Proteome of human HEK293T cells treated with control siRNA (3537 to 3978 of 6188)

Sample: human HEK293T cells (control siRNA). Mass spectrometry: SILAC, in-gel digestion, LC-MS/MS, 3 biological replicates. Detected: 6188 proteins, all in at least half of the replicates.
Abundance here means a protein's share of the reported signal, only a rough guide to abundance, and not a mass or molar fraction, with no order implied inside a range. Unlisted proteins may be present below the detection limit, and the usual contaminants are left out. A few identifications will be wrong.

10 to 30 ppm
- ATP-binding cassette sub-family B member 10, mitochondrial (ABCB10)
- Acyl-CoA-binding domain-containing protein 6 (ACBD6)
- Acyl-CoA-binding domain-containing protein 7 (ACBD7)
- Acyl-coenzyme A thioesterase 8 (ACOT8)
- Lysosomal acid phosphatase (ACP2)
- Aminoacylase-1 (ACY1)
- Adenosine deaminase (ADA)
- Beta-adducin (ADD2)
- ATPase family gene 2 protein homolog A (AFG2A)
- N(4)-(beta-N-acetylglucosaminyl)-L-asparaginase (AGA)
- Type-1 angiotensin II receptor-associated protein (AGTRAP)
- Delta-aminolevulinic acid dehydratase (ALAD)
- Alpha-1,3/1,6-mannosyltransferase ALG2 (ALG2)
- tRNA (carboxymethyluridine(34)-5-O)-methyltransferase ALKBH8 (ALKBH8)
- Apolipoprotein L2 (APOL2)
- MICOS complex subunit MIC26 (APOO)
- AT-rich interactive domain-containing protein 4B (ARID4B)
- ADP-ribosylation factor-like protein 2-binding protein (ARL2BP)
- cAMP-regulated phosphoprotein 19 (ARPP19)
- Beta-arrestin-2 (ARRB2)
- Acid ceramidase (ASAH1)
- ASNSD1 upstream open reading frame protein (ASDURF)
- Activating transcription factor 7-interacting protein 1 (ATF7IP)
- Cysteine protease ATG4C (ATG4C)
- Autophagy-related protein 9A (ATG9A)
- Plasma membrane calcium-transporting ATPase 3 (ATP2B3)
- ATP synthase F(0) complex subunit j, mitochondrial (ATP5MJ)
- Ataxin-3 (ATXN3)
- Late secretory pathway protein AVL9 homolog (AVL9)
- Beta-1,3-glucosyltransferase (B3GLCT)
- BAG family molecular chaperone regulator 4 (BAG4)
- Bromodomain adjacent to zinc finger domain protein 1A (BAZ1A)
- B-cell CLL/lymphoma 7 protein family member A (BCL7A/BCL7B)
- BET1 homolog (BET1)
- Biogenesis of lysosome-related organelles complex 1 subunit 2 (BLOC1S2)
- BolA-like protein 1 (BOLA1)
- BLOC-1-related complex subunit 6 (BORCS6)
- BLOC-1-related complex subunit 7 (BORCS7)
- BRCA1-associated protein (BRAP)
- 18S rRNA (guanine-N(7))-methyltransferase (BUD23)
- UPF0696 protein C11orf68 (C11orf68)
- Uncharacterized protein C9orf40 (C9orf40)
- Calmodulin-regulated spectrin-associated protein 1 (CAMSAP1)
- Calmodulin-regulated spectrin-associated protein 2 (CAMSAP2)
- Calpain-7 (CAPN7)
- Protein CASC3 (CASC3)
- Coiled-coil domain-containing protein 134 (CCDC134)
- CD9 antigen (CD9)
- Cell division cycle protein 16 homolog (CDC16)
- Ubiquitin-conjugating enzyme E2 R1 (CDC34)
- Cyclin-dependent kinase 6 (CDK6)
- CDKN2AIP N-terminal-like protein (CDKN2AIPNL)
- Centrosomal protein of 41 kDa (CEP41)
- Centrosomal protein of 55 kDa (CEP55)
- Ceramide transfer protein (CERT1)
- Centrin-2 (CETN2/CETN1)
- CGG triplet repeat-binding protein 1 (CGGBP1)
- Glutathione-specific gamma-glutamylcyclotransferase 2 (CHAC2)
- Mitochondrial intermembrane space import and assembly protein 40 (CHCHD4)
- Chromodomain-helicase-DNA-binding protein 3 (CHD3)
- Rab proteins geranylgeranyltransferase component A 1 (CHM)
- Charged multivesicular body protein 7 (CHMP7)
- Cytosolic iron-sulfur assembly component 3 (CIAO3)
- Cyclin-dependent kinases regulatory subunit 1 (CKS1B)
- Bis(monoacylglycero)phosphate synthase CLN5 (CLN5)
- CCR4-NOT transcription complex subunit 4 (CNOT4)
- CCR4-NOT transcription complex subunit 7 (CNOT7)
- Cytochrome c oxidase assembly factor 6 homolog (COA6)
- Coilin (COIL)
- COMM domain-containing protein 1 (COMMD1)
- COMM domain-containing protein 8 (COMMD8)
- COMM domain-containing protein 9 (COMMD9)
- 2-methoxy-6-polyprenyl-1,4-benzoquinol methylase, mitochondrial (COQ5)
- Carnitine O-acetyltransferase (CRAT)
- Protein CREG1 (CREG1)
- CREB-regulated transcription coactivator 2 (CRTC2)
- Casein kinase I isoform epsilon (CSNK1E)
- Cleavage stimulation factor subunit 2 tau variant (CSTF2T)
- Transcriptional repressor CTCF (CTCF)
- Lysosomal protective protein (CTSA)
- Dipeptidyl peptidase 1 (CTSC)
- CWF19-like protein 2 (CWF19L2)
- CXXC-type zinc finger protein 1 (CXXC1)
- Ubiquitin carboxyl-terminal hydrolase CYLD (CYLD)
- Cytochrome P450 20A1 (CYP20A1)
- Cytohesin-2 (CYTH2/CYTH1)
- Dystroglycan 1 (DAG1)
- Death domain-associated protein 6 (DAXX)
- Deoxycytidylate deaminase (DCTD)
- DET1- and DDB1-associated protein 1 (DDA1)
- Probable ATP-dependent RNA helicase DDX28 (DDX28)
- Probable ATP-dependent RNA helicase DDX49 (DDX49)
- ATP-dependent RNA helicase DDX55 (DDX55)
- DENN domain-containing protein 10 (DENND10/DENND10P1)
- Protein DGCR6L (DGCR6L/DGCR6)
- Diacylglycerol kinase alpha (DGKA)
- DIS3-like exonuclease 2 (DIS3L2)
- DnaJ homolog subfamily C member 1 (DNAJC1)
- DnaJ homolog subfamily C member 17 (DNAJC17)
- Deoxyhypusine hydroxylase (DOHH)
- Protein DPCD (DPCD)
- Zinc finger protein ubi-d4 (DPF2)
- Dolichol-phosphate mannosyltransferase subunit 3 (DPM3)
- tRNA-dihydrouridine(20) synthase [NAD(P)+]-like (DUS2)
- Polycomb protein EED (EED)
- Epidermal growth factor receptor (EGFR)
- Egl nine homolog 1 (EGLN1)
- EH domain-binding protein 1 (EHBP1)
- Etoposide-induced protein 2.4 homolog (EI24)
- EARP and GARP complex-interacting protein 1 (EIPR1)
- ELAV-like protein 2 (ELAVL2/ELAVL4)
- ER membrane protein complex subunit 10 (EMC10)
- ER membrane protein complex subunit 4 (EMC4)
- Echinoderm microtubule-associated protein-like 1 (EML1)
- Echinoderm microtubule-associated protein-like 2 (EML2)
- Bis(5'-adenosyl)-triphosphatase ENPP4 (ENPP4)
- ERI1 exoribonuclease 3 (ERI3)
- FAST kinase domain-containing protein 5, mitochondrial (FASTKD5)
- F-BAR domain only protein 2 (FCHO2)
- Protein farnesyltransferase subunit beta (FNTB)
- Forkhead box protein C1 (FOXC1)
- Frataxin, mitochondrial (FXN)
- Gamma-aminobutyric acid receptor-associated protein (GABARAP)
- Large ribosomal subunit protein mL64 (GADD45GIP1)
- Guanidinoacetate N-methyltransferase (GAMT)
- Gigaxonin (GAN)
- Glutamine amidotransferase-like class 1 domain-containing protein 1 (GATD1)
- 2-amino-3-ketobutyrate coenzyme A ligase, mitochondrial (GCAT)
- Glycine cleavage system H protein, mitochondrial (GCSH)
- Ganglioside-induced differentiation-associated protein 1 (GDAP1)
- Lysophospholipase D GDPD1 (GDPD1)
- Growth hormone-inducible transmembrane protein (GHITM)
- Guanine nucleotide-binding protein subunit alpha-13 (GNA13)
- Golgi phosphoprotein 3-like (GOLPH3L)
- G patch domain-containing protein 4 (GPATCH4)
- Integral membrane protein GPR180 (GPR180)
- G-protein coupled receptor-associated sorting protein 2 (GPRASP2)
- G-protein-signaling modulator 1 (GPSM1)
- HAUS augmin-like complex subunit 1 (HAUS1)
- HAUS augmin-like complex subunit 3 (HAUS3)
- HAUS augmin-like complex subunit 7 (HAUS7)
- RNA helicase (hCG_2043426)
- Haloacid dehalogenase-like hydrolase domain-containing protein 3 (HDHD3)
- HEAT repeat-containing protein 5A (HEATR5A)
- E3 ubiquitin-protein ligase HECTD3 (HECTD3)
- Hydroxymethylglutaryl-CoA synthase, cytoplasmic (HMGCS1)
- Non-histone chromosomal protein HMG-14 (HMGN1)
- Non-histone chromosomal protein HMG-17 (HMGN2)
- Intraflagellar transport protein 25 homolog (IFT25)
- Protein IMPACT (IMPACT)
- Inositol polyphosphate 1-phosphatase (INPP1)
- Integrator complex subunit 11 (INTS11)
- Ras GTPase-activating-like protein IQGAP3 (IQGAP3)
- Iron-sulfur cluster assembly 2 homolog, mitochondrial (ISCA2)
- Pre-mRNA-splicing factor ISY1 homolog (ISY1)
- E3 ubiquitin-protein ligase KCMF1 (KCMF1)
- Lysine-specific demethylase 6A (KDM6A)
- KH homology domain-containing protein 4 (KHDC4)
- Dyslexia-associated protein KIAA0319-like protein (KIAA0319L)
- Uncharacterized protein KIAA1143 (KIAA1143)
- Uncharacterized protein KIAA1671 (KIAA1671)
- Kinase D-interacting substrate of 220 kDa (KIDINS220)
- Kinesin-like protein KIF13B (KIF13B)
- Kinesin-like protein KIF15 (KIF15)
- Kinesin-like protein KIF23 (KIF23)
- DNA/RNA-binding protein KIN17 (KIN)
- Kelch domain-containing protein 4 (KLHDC4)
- Histone-lysine N-methyltransferase 2D (KMT2D)
- Trans-3-hydroxy-L-proline dehydratase (L3HYPDH)
- Ragulator complex protein LAMTOR4 (LAMTOR4)
- LanC-like protein 2 (LANCL2)
- Galectin-1 (LGALS1)
- Galectin-related protein (LGALSL)
- Legumain (LGMN)
- LIM domain-containing protein 1 (LIMD1)
- LIM and senescent cell antigen-like-containing domain protein 1 (LIMS1)
- Protein lin-7 homolog A (LIN7A)
- Lysosomal acid lipase/cholesteryl ester hydrolase (LIPA)
- LIM domain only protein 7 (LMO7)
- Large subunit GTPase 1 homolog (LSG1)
- Lipolysis-stimulated lipoprotein receptor (LSR)
- Latexin (LXN)
- Tyrosine-protein kinase Lyn (LYN)
- LYR motif-containing protein 2 (LYRM2)
- ADP-ribose glycohydrolase MACROD1 (MACROD1)
- Alpha-mannosidase 2 (MAN2A1)
- Mitogen-activated protein kinase kinase kinase kinase 5 (MAP4K5)
- MAP7 domain-containing protein 1 (MAP7D1)
- Microtubule-associated protein RP/EB family member 3 (MAPRE3)
- MAP/microtubule affinity-regulating kinase 3 (MARK3)
- Methionine--tRNA ligase, mitochondrial (MARS2)
- Mapk-regulated corepressor-interacting protein 1 (MCRIP1)
- Mediator of RNA polymerase II transcription subunit 4 (MED4)
- N(6)-adenosine-methyltransferase non-catalytic subunit METTL14 (METTL14)
- RNA N(6)-adenosine-methyltransferase METTL16 (METTL16)
- rRNA N(6)-adenosine-methyltransferase METTL5 (METTL5)
- Multiple inositol polyphosphate phosphatase 1 (MINPP1)
- Protein MMS22-like (MMS22L)
- Adenylyltransferase and sulfurtransferase MOCS3 (MOCS3)
- Mortality factor 4-like protein 1 (MORF4L1)
- Mitochondrial pyruvate carrier 2 (MPC2)
- DNA-3-methyladenine glycosylase (MPG)
- M-phase phosphoprotein 6 (MPHOSPH6)
- Large ribosomal subunit protein uL10m (MRPL10)
- Large ribosomal subunit protein mL62 (MRPL58)
- Small ribosomal subunit protein uS11m (MRPS11)
- Myocardin-related transcription factor A (MRTFA)
- Protein misato homolog 1 (MSTO1)
- Poly(A) RNA polymerase, mitochondrial (MTPAP)
- Mitochondrial transcription rescue factor 1 (MTRES1)
- Methionine synthase reductase (MTRR)
- Unconventional myosin-Ie (MYO1E)
- Mitotic-spindle organizing protein 2B (MZT2B)
- N-alpha-acetyltransferase 16, NatA auxiliary subunit (NAA16)
- N-alpha-acetyltransferase 20 (NAA20)
- Nucleus accumbens-associated protein 1 (NACC1)
- Alpha-N-acetylglucosaminidase (NAGLU)
- Nuclear cap-binding protein subunit 2 (NCBP2)
- Neutral cholesterol ester hydrolase 1 (NCEH1)
- NCK-interacting protein with SH3 domain (NCKIPSD)
- Nuclear receptor coactivator 5 (NCOA5)
- Nuclear receptor coactivator 6 (NCOA6)
- Nuclear receptor coactivator 7 (NCOA7)
- Nucleoporin NDC1 (NDC1)
- Nuclear distribution protein nudE homolog 1 (NDE1)
- NADH dehydrogenase [ubiquinone] 1 alpha subcomplex subunit 12 (NDUFA12)
- NADH dehydrogenase [ubiquinone] 1 alpha subcomplex subunit 6 (NDUFA6)
- NADH dehydrogenase [ubiquinone] 1 alpha subcomplex subunit 8 (NDUFA8)
- Protein arginine methyltransferase NDUFAF7, mitochondrial (NDUFAF7)
- NADH dehydrogenase [ubiquinone] 1 beta subcomplex subunit 10 (NDUFB10)
- NADH dehydrogenase [ubiquinone] 1 beta subcomplex subunit 11, mitochondrial (NDUFB11)
- NADH dehydrogenase [ubiquinone] 1 beta subcomplex subunit 9 (NDUFB9)
- NADH dehydrogenase [ubiquinone] flavoprotein 2, mitochondrial (NDUFV2)
- Adaptin ear-binding coat-associated protein 2 (NECAP2)
- Protein NEDD1 (NEDD1)
- E3 ubiquitin-protein ligase NEDD4 (NEDD4)
- Nuclear envelope integral membrane protein 1 (NEMP1)
- NFATC2-interacting protein (NFATC2IP)
- Nuclear factor related to kappa-B-binding protein (NFRKB)
- Nuclear transcription factor Y subunit gamma (NFYC)
- H/ACA ribonucleoprotein complex subunit 2 (NHP2)
- 60S ribosome subunit biogenesis protein NIP7 homolog (NIP7)
- Nischarin (NISCH)
- Nucleolar protein 11 (NOL11)
- RNA-binding protein Nova-2 (NOVA2)
- NPC intracellular cholesterol transporter 2 (NPC2)
- Nuclear receptor 2C2-associated protein (NR2C2AP)
- COUP transcription factor 2 (NR2F2/NR2F1)
- Non-structural maintenance of chromosomes element 3 homolog (NSMCE3)
- 5-cytosine rRNA methyltransferase NSUN4 (NSUN4)
- tRNA (cytosine(72)-C(5))-methyltransferase NSUN6 (NSUN6)
- 5'-nucleotidase domain-containing protein 3 (NT5DC3)
- Tudor-interacting repair regulator protein (NUDT16L1)
- Nuclear mitotic apparatus protein 1 (NUMA1)
- Protein numb homolog (NUMB)
- Occludin (OCLN)
- 3-oxoacyl-[acyl-carrier-protein] synthase, mitochondrial (OXSM)
- Prolyl 4-hydroxylase subunit alpha-2 (P4HA2)
- Phosphofurin acidic cluster sorting protein 1 (PACS1)
- Palladin (PALLD)
- PALM2-AKAP2 fusion protein (PALM2AKAP2)
- PAN2-PAN3 deadenylation complex catalytic subunit PAN2 (PAN2)
- Partitioning defective 6 homolog beta (PARD6B)
- PAX-interacting protein 1 (PAXIP1)
- Propionyl-CoA carboxylase alpha chain, mitochondrial (PCCA)
- Propionyl-CoA carboxylase beta chain, mitochondrial (PCCB)
- Phosphatidylcholine transfer protein (PCTP)
- Prenylcysteine oxidase 1-like (PCYOX1L)
- Ethanolamine-phosphate cytidylyltransferase (PCYT2)
- Peroxisomal targeting signal 1 receptor (PEX5)
- 1-phosphatidylinositol 3-phosphate 5-kinase (PIKFYVE)
- Type 1 phosphatidylinositol 4,5-bisphosphate 4-phosphatase (PIP4P1)
- Phosphatidylinositol 4-phosphate 5-kinase type-1 alpha (PIP5K1A)
- Putative PIP5K1A and PSMD4-like protein (PIPSL)
- Pleckstrin homology domain-containing family A member 5 (PLEKHA5)
- Plexin-A1 (PLXNA1)
- Protein PML (PML)
- Bifunctional polynucleotide phosphatase/kinase (PNKP)
- Patatin-like phospholipase domain-containing protein 6 (PNPLA6)
- Podocalyxin (PODXL)
- DNA polymerase beta (POLB)
- DNA polymerase epsilon subunit 4 (POLE4)
- DNA polymerase subunit gamma-1 (POLG)
- Serum paraoxonase/arylesterase 2 (PON2)
- Ribonuclease P protein subunit p20 (POP7)
- POTE ankyrin domain family member E (POTEE/POTEI/POTEF/…)
- Peptidyl-prolyl cis-trans isomerase C (PPIC)
- Serine/threonine-protein phosphatase 2A 56 kDa regulatory subunit epsilon isoform (PPP2R5E)
- Prolyl endopeptidase-like (PREPL)
- 5'-AMP-activated protein kinase subunit beta-1 (PRKAB1)
- PRKR-interacting protein 1 (PRKRIP1)
- Protein arginine N-methyltransferase 6 (PRMT6)
- Pre-mRNA-splicing factor 38A (PRPF38A)
- Polypyrimidine tract-binding protein 3 (PTBP3)
- Protein tyrosine phosphatase type IVA 1 (PTP4A1)
- Pseudouridine-5'-phosphatase (PUDP)
- Pumilio homolog 2 (PUM2)
- Transcriptional regulator protein Pur-beta (PURB)
- Paxillin (PXN)
- Ras-related protein Rab-23 (RAB23)
- Ras-related protein Rab-24 (RAB24)
- Ras-related protein Rab-39A (RAB39A)
- Cell cycle checkpoint protein RAD1 (RAD1)
- E3 ubiquitin-protein ligase RAD18 (RAD18)
- Ran-binding protein 9 (RANBP9)
- Ras-related protein Rap-2c (RAP2C)
- Ras-associated and pleckstrin homology domains-containing protein 1 (RAPH1)
- Ribonucleoprotein PTB-binding 2 (RAVER2)
- RB1-inducible coiled-coil protein 1 (RB1CC1)
- RNA-binding motif, single-stranded-interacting protein 1 (RBMS1)
- REST corepressor 1 (RCOR1)
- ATP-dependent DNA helicase Q5 (RECQL5)
- Receptor expression-enhancing protein 6 (REEP6)
- Reticulophagy regulator 3 (RETREG3)
- DNA-binding protein RFX5 (RFX5)
- RAB7A-interacting MON1-CCZ1 complex subunit 1 (RIMOC1)
- Serine/threonine-protein kinase RIO3 (RIOK3)
- E3 ubiquitin-protein transferase RMND5A (RMND5A)
- E3 ubiquitin-protein ligase RNF25 (RNF25)
- Ribonuclease P protein subunit p25 (RPP25)
- Ribosomal protein eS27-like (RPS27L)
- Ribosomal protein S6 kinase beta-1 (RPS6KB1)
- Lysine-specific demethylase RSBN1L (RSBN1L)
- Replication termination factor 2 (RTF2)
- Protein RUFY3 (RUFY3)
- Protein S100-P (S100P)
- Sacsin (SACS)
- Protein Smaug homolog 2 (SAMD4B)
- Spindle assembly abnormal protein 6 homolog (SASS6)
- Secretory carrier-associated membrane protein 4 (SCAMP4)
- Protein SCO2 homolog, mitochondrial (SCO2)
- Secernin-2 (SCRN2)
- Epimerase family protein SDR39U1 (SDR39U1)
- Selenoprotein F (SELENOF)
- Sentrin-specific protease 8 (SENP8)
- Neuronal-specific septin-3 (SEPTIN3)
- Serpin B9 (SERPINB9)
- Histone-lysine N-methyltransferase SETD2 (SETD2)
- Sideroflexin-4 (SFXN4)
- Small glutamine-rich tetratricopeptide repeat-containing protein beta (SGTB)
- NAD-dependent protein deacetylase sirtuin-2 (SIRT2)
- NAD-dependent protein deacylase sirtuin-5, mitochondrial (SIRT5)
- Electrogenic aspartate/glutamate antiporter SLC25A12, mitochondrial (SLC25A12)
- Peroxisomal membrane protein PMP34 (SLC25A17)
- Proton-coupled zinc antiporter SLC30A9, mitochondrial (SLC30A9)
- Solute carrier family 35 member E1 (SLC35E1)
- Metal cation symporter ZIP14 (SLC39A14)
- Sarcolemmal membrane-associated protein (SLMAP)
- SAFB-like transcription modulator (SLTM)
- Pre-mRNA-splicing factor SLU7 (SLU7)
- Stromal membrane-associated protein 1 (SMAP1)
- Protein-lysine N-trimethyltransferase SMYD5 (SMYD5)
- SNARE-associated protein Snapin (SNAPIN)
- Sorting nexin-30 (SNX30)
- Sterol O-acyltransferase 1 (SOAT1)
- Sperm-associated antigen 5 (SPAG5)
- Cytospin-B (SPECC1)
- Proto-oncogene tyrosine-protein kinase Src (SRC)
- Helicase SRCAP (SRCAP)
- STARD3 N-terminal-like protein (STARD3NL)
- STING ER exit protein (STEEP1)
- Serine/threonine-protein kinase 24 (STK24)
- Stomatin (STOM)
- Syntaxin-17 (STX17)
- Syntaxin-3 (STX3)
- SURP and G-patch domain-containing protein 1 (SUGP1)
- Sushi domain-containing protein 5 (SUSD5)
- Synergin gamma (SYNRG)
- Transcription initiation factor TFIID subunit 2 (TAF2)
- Transcription initiation factor TFIID subunit 4 (TAF4)
- Transcription initiation factor TFIID subunit 9B (TAF9B)
- TBC1 domain family member 24 (TBC1D24)
- TBC1 domain family member 5 (TBC1D5)
- Tubulin-specific chaperone cofactor E-like protein (TBCEL)
- Transcription elongation factor A protein-like 4 (TCEAL4)
- Ribosome quality control complex subunit TCF25 (TCF25)
- Tyrosyl-DNA phosphodiesterase 2 (TDP2)
- Tudor domain-containing protein 7 (TDRD7)
- Tudor and KH domain-containing protein (TDRKH)
- Dimethyladenosine transferase 1, mitochondrial (TFB1M)
- Protein THEM6 (THEM6)
- Threonine synthase-like 1 (THNSL1)
- Transmembrane emp24 domain-containing protein 3 (TMED3)
- Transmembrane protein 192 (TMEM192)
- Transmembrane protein 245 (TMEM245)
- Proton-transporting V-type ATPase complex assembly regulator TMEM9 (TMEM9)
- Thymosin beta-4 (TMSB4X)
- Transmembrane and ubiquitin-like domain-containing protein 1 (TMUB1)
- TOM1-like protein 2 (TOM1L2)
- Mitochondrial import receptor subunit TOM5 homolog (TOMM5)
- Tumor protein D53 (TPD52L1)
- TraB domain-containing protein (TRABD)
- TNF receptor-associated factor 2 (TRAF2)
- TNF receptor-associated factor 6 (TRAF6)
- Trafficking protein particle complex subunit 4 (TRAPPC4)
- Trafficking protein particle complex subunit 5 (TRAPPC5)
- TRIO and F-actin-binding protein (TRIOBP)
- tRNA (guanine(10)-N(2))-methyltransferase TRMT11 (TRMT11)
- Tetratricopeptide repeat protein 9C (TTC9C)
- Dual specificity protein kinase TTK (TTK)
- Gamma-tubulin complex component 4 (TUBGCP4)
- Terminal uridylyltransferase 4 (TUT4)
- Thioredoxin, mitochondrial (TXN2)
- Ubiquitin-associated domain-containing protein 1 (UBAC1)
- Ubiquitin-conjugating enzyme E2 C (UBE2C)
- Ubiquitin-conjugating enzyme E2 G2 (UBE2G2)
- Ubiquitin-conjugating enzyme E2 H (UBE2H)
- Ubiquitin-conjugating enzyme E2 R2 (UBE2R2)
- Ubinuclein-2 (UBN2)
- E3 ubiquitin-protein ligase UBR2 (UBR2)
- E3 ubiquitin-protein ligase UHRF1 (UHRF1)
- Protein unc-119 homolog B (UNC119B)
- Ubiquinol-cytochrome c reductase complex assembly factor 1 (UQCC1)
- Vesicle transport protein USE1 (USE1)
- Vesicle-associated membrane protein 2 (VAMP2)
- Vitamin K epoxide reductase complex subunit 1-like protein 1 (VKORC1L1)
- Vacuolar protein sorting-associated protein 16 homolog (VPS16)
- Vacuolar protein sorting-associated protein 26B (VPS26B)
- Vesicle transport through interaction with t-SNAREs homolog 1A (VTI1A)
- WW domain-binding protein 4 (WBP4)
- WD repeat-containing protein 13 (WDR13)
- WD repeat-containing protein 3 (WDR3)
- WD repeat-containing protein 36 (WDR36)
- WD repeat-containing protein 37 (WDR37)
- WD repeat-containing protein 41 (WDR41)
- WD repeat-containing protein 81 (WDR81)
- Wolframin (WFS1)
- Protein Wiz (WIZ)
- E3 ubiquitin-protein ligase XIAP (XIAP)
- Exportin-6 (XPO6)
- DNA repair protein XRCC4 (XRCC4)
- Endoribonuclease YbeY (YBEY)
- YEATS domain-containing protein 4 (YEATS4)
- Protein YIPF2 (YIPF2)
- Protein YIPF3 (YIPF3)
- Splicing factor YJU2 (YJU2)
- Protein archease (ZBTB8OS)
- Zinc finger CCCH domain-containing protein 13 (ZC3H13)
- Zinc finger CCHC domain-containing protein 3 (ZCCHC3)
- Zinc finger protein 24 (ZNF24)
- Zinc finger protein 592 (ZNF592)
- Protein ZNRD2 (ZNRD2)